# MSMEG_0435 Allophanate hydrolase subunit 2, Mycolicibacterium smegmatis

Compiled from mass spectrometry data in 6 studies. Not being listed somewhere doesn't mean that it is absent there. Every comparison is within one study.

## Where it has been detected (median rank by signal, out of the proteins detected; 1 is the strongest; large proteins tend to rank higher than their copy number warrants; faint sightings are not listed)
cultured cells: no. 1200 of 3200 (6 studies, 370 to 2200)

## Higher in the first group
altRP complement vs ΔaltRP mutant, both zinc-limited [Mycolicibacterium smegmatis mc2155 altRP deletion mutant complemented with altRP in trans cultures vs Mycolicibacterium smegmatis mc2155 altRP operon deletion mutant cultures]: quantified only in Complement zinc-limited (n=3)

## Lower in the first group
ΔaltRP mutant vs wild type, both zinc-limited [Mycolicibacterium smegmatis mc2155 altRP operon deletion mutant cultures vs Mycolicibacterium smegmatis mc2155 wild-type cultures]: quantified only in WT zinc-limited (n=3)